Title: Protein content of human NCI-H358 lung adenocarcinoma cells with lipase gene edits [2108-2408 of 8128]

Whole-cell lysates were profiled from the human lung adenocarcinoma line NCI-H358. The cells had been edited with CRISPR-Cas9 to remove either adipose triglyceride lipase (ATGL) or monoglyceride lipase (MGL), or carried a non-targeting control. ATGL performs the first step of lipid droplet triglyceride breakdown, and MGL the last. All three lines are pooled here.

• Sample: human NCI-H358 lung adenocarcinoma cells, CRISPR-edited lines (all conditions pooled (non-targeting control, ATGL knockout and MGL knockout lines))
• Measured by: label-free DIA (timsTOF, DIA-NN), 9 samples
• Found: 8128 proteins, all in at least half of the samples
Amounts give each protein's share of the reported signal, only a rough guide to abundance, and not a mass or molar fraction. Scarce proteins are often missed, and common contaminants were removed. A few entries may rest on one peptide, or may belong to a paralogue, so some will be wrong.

NFATC2-interacting protein (NFATC2IP): 77 ppm; Beta-1,4-galactosyltransferase 1 (B4GALT1): 77 ppm; [Pyruvate dehydrogenase (acetyl-transferring)] kinase isozyme 3, mitochondrial (PDK3): 77 ppm; Neudesin (NENF): 77 ppm; Histone RNA hairpin-binding protein (SLBP): 77 ppm; Rho GTPase-activating protein 29 (ARHGAP29): 77 ppm; Coiled-coil domain-containing protein 134 (CCDC134): 77 ppm; Protein transport protein Sec61 subunit beta (SEC61B): 77 ppm; 1,4-alpha-glucan-branching enzyme (GBE1): 77 ppm; Saccharopine dehydrogenase-like oxidoreductase (SCCPDH): 77 ppm; Sphingomyelin phosphodiesterase 4 (SMPD4): 77 ppm; Tripartite motif-containing protein 16 (TRIM16): 77 ppm; Nuclear receptor corepressor 2 (NCOR2): 77 ppm; Protein PRRC2C (PRRC2C): 77 ppm; Hepatocyte growth factor receptor (MET): 77 ppm; Zyxin (ZYX): 76 ppm; Cystathionine beta-synthase (CBS): 76 ppm; Poly(ADP-ribose) glycohydrolase (PARG): 76 ppm; Zinc finger CCCH domain-containing protein 18 (ZC3H18): 76 ppm.
Dual specificity protein phosphatase 23 (DUSP23): 76 ppm; MAP7 domain-containing protein 1 (MAP7D1): 76 ppm; Phosphorylated adapter RNA export protein (PHAX): 76 ppm; Mitochondrial antiviral-signaling protein (MAVS): 76 ppm; UDP-N-acetylhexosamine pyrophosphorylase (UAP1): 76 ppm; Outer mitochondrial transmembrane helix translocase (ATAD1): 76 ppm; Ribosome-recycling factor, mitochondrial (MRRF): 76 ppm; Insulin-degrading enzyme (IDE): 76 ppm; Transcriptional coactivator YAP1 (YAP1): 76 ppm; HEAT repeat-containing protein 3 (HEATR3): 76 ppm; Mitochondrial-processing peptidase subunit alpha (PMPCA): 76 ppm; Asparaginyl-tRNA synthetase (NARS2): 76 ppm; RAC-alpha serine/threonine-protein kinase (AKT1): 76 ppm; Phosphatidylinositol-3-phosphatase SAC1 (SACM1L): 76 ppm; Probable ATP-dependent RNA helicase DDX60 (DDX60): 76 ppm; Ras-associated and pleckstrin homology domains-containing protein 1 (RAPH1): 76 ppm; PCNA-associated factor (PCLAF): 76 ppm; CLIP-associating protein 1 (CLASP1): 76 ppm; Pogo transposable element with ZNF domain (POGZ): 76 ppm.
ATP-dependent RNA helicase DDX54 (DDX54): 75 ppm; tRNA (guanine(37)-N(1))-methyltransferase (TRMT5): 75 ppm; Nuclear cap-binding protein subunit 2 (NCBP2): 75 ppm; UV excision repair protein RAD23 homolog A (RAD23A): 75 ppm; COMM domain-containing protein 9 (COMMD9): 75 ppm; EKC/KEOPS complex subunit TPRKB (TPRKB): 75 ppm; RNA polymerase II-associated factor 1 homolog (PAF1): 75 ppm; Transmembrane protein 65 (TMEM65): 75 ppm; ER membrane protein complex subunit 6 (EMC6): 75 ppm; Cytotoxic granule associated RNA binding protein TIA1 (TIA1): 75 ppm; ATPase inhibitor, mitochondrial (ATP5IF1): 75 ppm; Transcription factor p65 (RELA): 75 ppm; Mitochondrial glutamate carrier 1 (SLC25A22): 75 ppm; Exosome complex component 10 (EXOSC10): 75 ppm; Transmembrane protein 87A (TMEM87A): 75 ppm; Zinc finger protein 706 (ZNF706): 75 ppm; LRP chaperone MESD (MESD): 75 ppm; Cytosolic purine 5'-nucleotidase (NT5C2): 75 ppm; Elongator complex protein 1 (ELP1): 75 ppm.
Large ribosomal subunit protein mL45 (MRPL45): 75 ppm; Histone-lysine N-methyltransferase 2A (KMT2A): 74 ppm; Disks large-associated protein 5 (DLGAP5): 74 ppm; tRNA endonuclease ANKZF1 (ANKZF1): 74 ppm; NADH dehydrogenase [ubiquinone] 1 beta subcomplex subunit 7 (NDUFB7): 74 ppm; Drebrin-like protein (DBNL): 74 ppm; Palladin (PALLD): 74 ppm; Ceramide synthase 6 (CERS6): 74 ppm; HCLS1-associated protein X-1 (HAX1): 74 ppm; GTPase NRas (NRAS): 74 ppm; tRNA (32-2'-O)-methyltransferase regulator THADA (THADA): 74 ppm; Exosome complex component CSL4 (EXOSC1): 74 ppm; Disintegrin and metalloproteinase domain-containing protein 15 (ADAM15): 74 ppm; Ubiquitin-like protein 4A (UBL4A): 74 ppm; YLP motif-containing protein 1 (YLPM1): 74 ppm; Large ribosomal subunit protein mL53 (MRPL53): 74 ppm; TRIO and F-actin-binding protein (TRIOBP): 74 ppm; NHS-like protein 3 (NHSL3): 74 ppm; tRNA (uracil-5-)-methyltransferase homolog A (TRMT2A): 74 ppm.
Cyclic AMP-responsive element-binding protein 1 (CREB1): 74 ppm; Protein enabled homolog (ENAH): 74 ppm; Large ribosomal subunit protein mL43 (MRPL43): 74 ppm; Laminin subunit beta-1 (LAMB1): 74 ppm; GPI-anchor transamidase component GPAA1 (GPAA1): 74 ppm; Tetraspanin-1 (TSPAN1): 74 ppm; Striatin-4 (STRN4): 73 ppm; Kinesin light chain 2 (KLC2): 73 ppm; Prostaglandin E synthase (PTGES): 73 ppm; Double-strand break repair protein MRE11 (MRE11): 73 ppm; Mth938 domain-containing protein (AAMDC): 73 ppm; 6-phosphofructo-2-kinase/fructose-2,6-bisphosphatase 4 (PFKFB4): 73 ppm; CD59 glycoprotein (CD59): 73 ppm; Exosome complex component RRP45 (EXOSC9): 73 ppm; AP2-associated protein kinase 1 (AAK1): 73 ppm; Coiled-coil domain-containing protein 186 (CCDC186): 73 ppm; Serine protease 23 (PRSS23): 73 ppm; GTP:AMP phosphotransferase AK3, mitochondrial (AK3): 73 ppm; Negative elongation factor B (NELFB): 73 ppm.
Collagen triple helix repeat-containing protein 1 (CTHRC1): 73 ppm; Charged multivesicular body protein 1a (CHMP1A): 73 ppm; Sialidase-1 (NEU1): 73 ppm; Large ribosomal subunit protein uL1m (MRPL1): 73 ppm; Pseudouridylate synthase 7 homolog (PUS7): 73 ppm; Protein unc-119 homolog B (UNC119B): 73 ppm; N-alpha-acetyltransferase 20 (NAA20): 73 ppm; SRSF protein kinase 1 (SRPK1): 73 ppm; Uridine 5'-monophosphate synthase (UMPS): 73 ppm; Fermitin family homolog 1 (FERMT1): 73 ppm; Stearoyl-CoA desaturase (SCD): 73 ppm; Inosine-5'-monophosphate dehydrogenase 1 (IMPDH1): 72 ppm; Rho-related GTP-binding protein RhoF (RHOF): 72 ppm; Dynein light chain 2, cytoplasmic (DYNLL2): 72 ppm; EKC/KEOPS complex subunit TP53RK (TP53RK): 72 ppm; Lysosomal acid glucosylceramidase (GBA1): 72 ppm; Coiled-coil domain-containing protein 124 (CCDC124): 72 ppm; Dynactin subunit 1 (DCTN1): 72 ppm; PAT complex subunit CCDC47 (CCDC47): 72 ppm.
Phosphorylase b kinase regulatory subunit beta (PHKB): 72 ppm; Aladin (AAAS): 72 ppm; Protein PAT1 homolog 1 (PATL1): 72 ppm; Type-1 angiotensin II receptor-associated protein (AGTRAP): 72 ppm; Beta-hexosaminidase subunit beta (HEXB): 72 ppm; Probable ATP-dependent RNA helicase DDX41 (DDX41): 72 ppm; UPF0461 protein C5orf24 (C5orf24): 72 ppm; Tetratricopeptide repeat protein 4 (TTC4): 72 ppm; Casein kinase II subunit alpha' (CSNK2A2): 72 ppm; Rho GDP-dissociation inhibitor 2 (ARHGDIB): 72 ppm; Histone-lysine N-methyltransferase SETD2 (SETD2): 72 ppm; Synaptobrevin homolog YKT6 (YKT6): 71 ppm; DNA-directed RNA polymerases I and III subunit RPAC2 (POLR1D): 71 ppm; Multidrug resistance-associated protein 1 (ABCC1): 71 ppm; Transmembrane emp24 domain-containing protein 7 (TMED7): 71 ppm; Myotubularin-related protein 5 (SBF1): 71 ppm; Acireductone dioxygenase (ADI1): 71 ppm; Apolipoprotein E (APOE): 71 ppm; WD repeat-containing protein 74 (WDR74): 71 ppm.
Transcriptional repressor p66-beta (GATAD2B): 71 ppm; RNA demethylase ALKBH5 (ALKBH5): 71 ppm; Protein mago nashi homolog (MAGOH/MAGOHB): 71 ppm; Tyrosine-protein kinase Yes (YES1): 71 ppm; NADH dehydrogenase [ubiquinone] iron-sulfur protein 5 (NDUFS5): 71 ppm; Dual specificity protein phosphatase 12 (DUSP12): 71 ppm; Protein transport protein Sec24B (SEC24B): 71 ppm; Nuclear pore complex protein Nup85 (NUP85): 71 ppm; Endophilin-B1 (SH3GLB1): 71 ppm; Dipeptidyl peptidase 2 (DPP7): 71 ppm; Chromosome-associated kinesin KIF4A (KIF4A): 71 ppm; BAG family molecular chaperone regulator 3 (BAG3): 71 ppm; Importin-8 (IPO8): 71 ppm; Cohesin subunit SA-2 (STAG2): 71 ppm; Serine/threonine-protein phosphatase 6 regulatory subunit 1 (PPP6R1): 71 ppm; Serine/threonine-protein kinase 3 (STK3): 71 ppm; D-aminoacyl-tRNA deacylase 1 (DTD1): 71 ppm; Geranylgeranyl transferase type-2 subunit alpha (RABGGTA): 71 ppm; UBX domain-containing protein 1 (UBXN1): 71 ppm.
UDP-N-acetylglucosamine--peptide N-acetylglucosaminyltransferase 110 kDa subunit (OGT): 71 ppm; NADH dehydrogenase [ubiquinone] 1 beta subcomplex subunit 8, mitochondrial (NDUFB8): 71 ppm; UPF0488 protein C8orf33 (C8orf33): 71 ppm; Superkiller complex protein 2 (SKIC2): 71 ppm; DNA-directed RNA polymerase I subunit RPA34 (POLR1G): 71 ppm; Rabankyrin-5 (ANKFY1): 70 ppm; Bromodomain adjacent to zinc finger domain protein 1A (BAZ1A): 70 ppm; Catalase (CAT): 70 ppm; Cytosolic Fe-S cluster assembly factor NUBP2 (NUBP2): 70 ppm; Zinc finger Ran-binding domain-containing protein 2 (ZRANB2): 70 ppm; Surfeit locus protein 2 (SURF2): 70 ppm; Pre-rRNA-processing protein TSR1 homolog (TSR1): 70 ppm; Transcriptional repressor p66-alpha (GATAD2A): 70 ppm; DCN1-like protein 5 (DCUN1D5): 70 ppm; NADH dehydrogenase [ubiquinone] 1 beta subcomplex subunit 3 (NDUFB3): 70 ppm; U3 small nucleolar ribonucleoprotein protein IMP3 (IMP3): 70 ppm; Sorting nexin-18 (SNX18): 70 ppm; Golgi SNAP receptor complex member 1 (GOSR1): 70 ppm; Endoplasmic reticulum aminopeptidase 1 (ERAP1): 70 ppm.
Protein furry homolog-like (FRYL): 70 ppm; Cyclin-dependent kinase 11B (CDK11B): 70 ppm; Ubiquitin-protein ligase E3A (UBE3A): 70 ppm; DNA replication complex GINS protein PSF3 (GINS3): 70 ppm; Calcium homeostasis endoplasmic reticulum protein (CHERP): 70 ppm; Cytoplasmic 60S subunit biogenesis factor ZNF622 (ZNF622): 70 ppm; Nicotinamide/nicotinic acid mononucleotide adenylyltransferase 1 (NMNAT1): 70 ppm; Oxygen-dependent coproporphyrinogen-III oxidase, mitochondrial (CPOX): 70 ppm; Chronophin (PDXP): 70 ppm; Pre-mRNA-splicing factor CWC22 homolog (CWC22): 70 ppm; ATP-dependent zinc metalloprotease YME1L1 (YME1L1): 70 ppm; Probable ATP-dependent RNA helicase DDX20 (DDX20): 69 ppm; Ubiquitin-conjugating enzyme E2 Z (UBE2Z): 69 ppm; Serine hydroxymethyltransferase, cytosolic (SHMT1): 69 ppm; [Pyruvate dehydrogenase [acetyl-transferring]]-phosphatase 1, mitochondrial (PDP1): 69 ppm; Cytosolic phospholipase A2 (PLA2G4A): 69 ppm; Set1/Ash2 histone methyltransferase complex subunit ASH2 (ASH2L): 69 ppm; Testis-specific Y-encoded-like protein 5 (TSPYL5): 69 ppm; Protein LSM14 homolog A (LSM14A): 69 ppm.
Transcription factor BTF3 (BTF3): 69 ppm; Large ribosomal subunit protein uL18m (MRPL18): 69 ppm; ATP synthase F(0) complex subunit j, mitochondrial (ATP5MJ): 69 ppm; Epidermal growth factor receptor (EGFR): 69 ppm; E3 ubiquitin-protein ligase ZNF598 (ZNF598): 69 ppm; Symplekin (SYMPK): 69 ppm; Gamma-glutamyl hydrolase (GGH): 69 ppm; Dipeptidyl peptidase 9 (DPP9): 69 ppm; Protein regulator of cytokinesis 1 (PRC1): 69 ppm; Porphobilinogen deaminase (HMBS): 69 ppm; Cytoskeleton-associated protein 5 (CKAP5): 69 ppm; RelA-associated inhibitor (PPP1R13L): 69 ppm; Myosin phosphatase Rho-interacting protein (MPRIP): 69 ppm; Serine palmitoyltransferase 1 (SPTLC1): 69 ppm; Methionine aminopeptidase 1 (METAP1): 69 ppm; Vesicle-associated membrane protein 3 (VAMP3): 68 ppm; Zinc finger CCHC domain-containing protein 8 (ZCCHC8): 68 ppm; Procollagen-lysine,2-oxoglutarate 5-dioxygenase 2 (PLOD2): 68 ppm; Charged multivesicular body protein 3 (CHMP3): 68 ppm.
Small ribosomal subunit protein mS33 (MRPS33): 68 ppm; Stromal membrane-associated protein 1 (SMAP1): 68 ppm; DNA replication complex GINS protein SLD5 (GINS4): 68 ppm; Ribosomal protein uL30-like (RPL7L1): 68 ppm; Eukaryotic peptide chain release factor GTP-binding subunit ERF3B (GSPT2): 68 ppm; Nuclear pore membrane glycoprotein 210 (NUP210): 68 ppm; Cullin-4B (CUL4B): 68 ppm; Mortality factor 4-like protein 2 (MORF4L2): 68 ppm; Developmentally-regulated GTP-binding protein 2 (DRG2): 68 ppm; 5'-AMP-activated protein kinase subunit gamma-1 (PRKAG1): 68 ppm; Methyltransferase-like 26 (METTL26): 68 ppm; Large ribosomal subunit protein mL66 (MRPS18A): 68 ppm; Transmembrane protein 214 (TMEM214): 68 ppm; RNA polymerase-associated protein CTR9 homolog (CTR9): 68 ppm; Branched-chain-amino-acid aminotransferase, mitochondrial (BCAT2): 68 ppm; Exosome complex component RRP41 (EXOSC4): 68 ppm; Tubulin-specific chaperone C (TBCC): 68 ppm; Rhotekin (RTKN): 68 ppm; Microtubule-associated protein 1 light chain 3 beta 2 (MAP1LC3B2/MAP1LC3B): 68 ppm.
Nuclear transcription factor Y subunit gamma (NFYC): 68 ppm; Protein FAM98A (FAM98A): 68 ppm; WD repeat-containing protein 5 (WDR5): 68 ppm; DnaJ homolog subfamily B member 4 (DNAJB4): 68 ppm; GTP-binding protein 1 (GTPBP1): 68 ppm; AMP deaminase 2 (AMPD2): 68 ppm; ORM1-like protein 3 (ORMDL3): 68 ppm; Ras-related protein Ral-A (RALA): 68 ppm; Melanoma-associated antigen 3 (MAGEA3): 67 ppm; Glycogen debranching enzyme (AGL): 67 ppm; Protein Hikeshi (HIKESHI): 67 ppm; AT-rich interactive domain-containing protein 1A (ARID1A): 67 ppm; Guanine nucleotide-binding protein G(s) subunit alpha isoforms short (GNAS): 67 ppm; Uncharacterized protein C11orf98 (C11orf98): 67 ppm; Complement decay-accelerating factor (CD55): 67 ppm; Cleavage stimulation factor subunit 1 (CSTF1): 67 ppm; Exocyst complex component 4 (EXOC4): 67 ppm; Acetyl-CoA acetyltransferase, cytosolic (ACAT2): 67 ppm; Nck-associated protein 1 (NCKAP1): 67 ppm.
Long-chain-fatty-acid--CoA ligase 4 (ACSL4): 67 ppm; RNA-binding protein with multiple splicing (RBPMS): 67 ppm; Rho GTPase-activating protein 26 (ARHGAP26): 67 ppm; Deoxycytidylate deaminase (DCTD): 67 ppm; Protein FRG1 (FRG1): 67 ppm; Tumor susceptibility gene 101 protein (TSG101): 67 ppm; RNA-binding protein 12 (RBM12): 67 ppm; NADH dehydrogenase [ubiquinone] iron-sulfur protein 7, mitochondrial (NDUFS7): 67 ppm; Protein MEMO1 (MEMO1): 67 ppm; Presequence protease, mitochondrial (PITRM1): 66 ppm; Chaperone Ric-8A (RIC8A): 66 ppm; Microtubule-actin cross-linking factor 1, isoforms 1/2/3/4/5 (MACF1): 66 ppm; Ribosome biogenesis protein SLX9 homolog (SLX9): 66 ppm; Programmed cell death protein 2-like (PDCD2L): 66 ppm; Superkiller complex protein 3 (SKIC3): 66 ppm; COMM domain-containing protein 2 (COMMD2): 66 ppm; Nuclear receptor-interacting protein 1 (NRIP1): 66 ppm; NADH dehydrogenase [ubiquinone] 1 beta subcomplex subunit 6 (NDUFB6): 66 ppm; Coiled-coil domain-containing protein 102A (CCDC102A): 66 ppm.
COX assembly mitochondrial protein 2 homolog (CMC2): 66 ppm; Small ribosomal subunit protein mS27 (MRPS27): 66 ppm; Large ribosomal subunit protein bL21m (MRPL21): 66 ppm; Large ribosomal subunit protein uL22m (MRPL22): 66 ppm; RNA-binding protein 10 (RBM10): 66 ppm; DNA-directed RNA polymerase II subunit RPB4 (POLR2D): 66 ppm; Acid ceramidase (ASAH1): 66 ppm; Nardilysin (NRDC): 66 ppm; Transcription initiation factor IIB (GTF2B): 66 ppm; Actin filament-associated protein 1 (AFAP1): 66 ppm; Amine oxidase [flavin-containing] A (MAOA): 66 ppm; eIF-2-alpha kinase GCN2 (EIF2AK4): 66 ppm; Ubiquitin-associated protein 2 (UBAP2): 65 ppm; ER membrane protein complex subunit 8 (EMC8): 65 ppm; tRNA (guanine(6)-N(2))-methyltransferase THUMP3 (THUMPD3): 65 ppm; ATP-dependent RNA helicase DDX24 (DDX24): 65 ppm; Ribonucleoside-diphosphate reductase large subunit (RRM1): 65 ppm; BOS complex subunit NCLN (NCLN): 65 ppm; Pyrroline-5-carboxylate reductase 3 (PYCR3): 65 ppm.
Exosome complex component RRP40 (EXOSC3): 65 ppm; Squalene synthase (FDFT1): 65 ppm; Ribosomal biogenesis protein LAS1L (LAS1L): 65 ppm; La-related protein 4 (LARP4): 65 ppm; Ras GTPase-activating-like protein IQGAP3 (IQGAP3): 65 ppm; 60S ribosomal export protein NMD3 (NMD3): 65 ppm; Large subunit GTPase 1 homolog (LSG1): 65 ppm; Peptidyl-prolyl cis-trans isomerase-like 3 (PPIL3): 65 ppm; U3 small nucleolar ribonucleoprotein protein IMP4 (IMP4): 65 ppm; Acyl-coenzyme A thioesterase 8 (ACOT8): 65 ppm; Ribosome quality control complex subunit NEMF (NEMF): 65 ppm; Mitochondrial fission factor (MFF): 65 ppm; Phospholipid phosphatase 2 (PLPP2): 65 ppm; AP-3 complex subunit sigma-1 (AP3S1): 65 ppm; FAST kinase domain-containing protein 4 (TBRG4): 65 ppm; N(4)-(beta-N-acetylglucosaminyl)-L-asparaginase (AGA): 65 ppm.